Neutral lipids and sphingolipids in human BE(2) neuroblastoma cells

BE(2) is a human neuroblastoma cell line, grown here in IMDM with fetal bovine serum and insulin–transferrin–selenium, and used in work on how contacts between the endoplasmic reticulum and mitochondria relate to multidrug resistance. Lipids were extracted from whole cell pellets with a Bligh–Dyer method. Species were measured by reversed-phase LC-QTOF in positive mode. The panel covers sphingomyelins, ceramides, cholesteryl esters, diacylglycerols and triacylglycerols.

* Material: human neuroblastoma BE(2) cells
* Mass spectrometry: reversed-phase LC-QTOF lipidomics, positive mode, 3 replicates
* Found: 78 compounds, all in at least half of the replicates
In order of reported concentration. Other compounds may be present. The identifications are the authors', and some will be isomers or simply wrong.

rank	metabolite
1	TG 50:3
2	TG 50:2
3	TG 52:2
4	TG 52:3
5	TG 54:2
6	TG 48:3
7	SM 34:1;O2
8	TG 52:4
9	TG 54:4
10	TG 54:5
11	TG 48:1
12	TG 52:1
13	TG 54:3
14	TG 50:1
15	TG 50:4
16	TG 54:1
17	TG 52:5
18	TG 56:4
19	TG 56:5
20	TG 56:2
21	CE 18:1
22	TG 56:6
23	TG 54:6
24	SM 34:2;O2
25	SM 32:1;O2
26	CE 18:0
27	TG 56:7
28	CE 20:1
29	TG 56:1
30	CE 22:1
31	CE 24:1
32	TG 56:8
33	TG 54:7
34	Cer 42:2;O2
35	TG 52:6
36	CE 24:2
37	Cer 42:1;O2
38	CE 20:2
39	CE 22:2
40	CE 18:2
41	SM 36:1;O2
42	CE 22:3
43	Cer 40:1;O2
44	TG 52:7
45	TG 48:0
46	DG 34:1
47	SM 36:2;O2
48	CE 20:3
49	DG 36:2
50	DG 36:1
51	SM 40:2;2O
52	Cer 42:3;O2
53	SM 38:1;O2
54	TG 54:8
55	TG 56:9
56	Cer 34:1;O2
57	SM 38:4;O2
58	DG 34:0
59	Cer 40:2;O2
60	DG 38:2
61	Cer 44:2;O2
62	Cer 32:2;O2
63	Cer 38:1;O2
64	Cer 34:2;O2
65	DG 38:3
66	DG 32:0
67	DG 38:4
68	DG 38:1
69	DG 40:2
70	Cer 44:1;O2
71	DG 40:3
72	Cer 40:0;O2
73	DG 36:0
74	DG 40:4
75	Cer 36:2;O2
76	DG 40:5
77	DG 40:1
78	DG 40:6

Triacylglycerols with 48 to 54 carbons and one to five double bonds fill most of the top of the list, led by TG 50:3 and TG 50:2. This points to stored neutral lipid, as in lipid droplets. SM 34:1;O2 is the leading sphingomyelin and CE 18:1 the leading cholesteryl ester.